# MMP0141 – Conserved archaeal protein, Methanococcus maripaludis

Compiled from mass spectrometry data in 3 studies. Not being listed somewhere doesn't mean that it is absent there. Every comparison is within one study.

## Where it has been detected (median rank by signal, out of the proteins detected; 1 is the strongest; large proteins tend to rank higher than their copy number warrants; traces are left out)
cultured cells (Methanococcus maripaludis with Desulfovibrio vulgaris): no. 560 of 3000 (1 study)
cultured cells: no. 290 of 730 (3 studies, 280 to 320)

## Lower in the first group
syntrophic coculture of Methanococcus maripaludis and Desulfovibrio vulgaris; HR2 coculture sample 300 vs ancestral coculture: 1.6× (n=5)
syntrophic coculture of Methanococcus maripaludis and Desulfovibrio vulgaris; HR2 coculture sample 1000 vs ancestral coculture: 4× (n=5)